== COL12A1 Collagen type XII alpha 1 chain in Felis catus ==

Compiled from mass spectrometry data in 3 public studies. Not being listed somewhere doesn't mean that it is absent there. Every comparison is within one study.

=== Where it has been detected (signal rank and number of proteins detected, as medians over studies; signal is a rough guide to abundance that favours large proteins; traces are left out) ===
- renal medulla — no. 8 of 2400 (1 study)
- renal cortex — no. 15 of 2600 (1 study)
- blood serum — no. 270 of 1600 (1 study)

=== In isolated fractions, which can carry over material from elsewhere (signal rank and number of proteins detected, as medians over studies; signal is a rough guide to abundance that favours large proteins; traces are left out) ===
- kidney, amyloid fibril extract — no. 27 of 390 (1 study)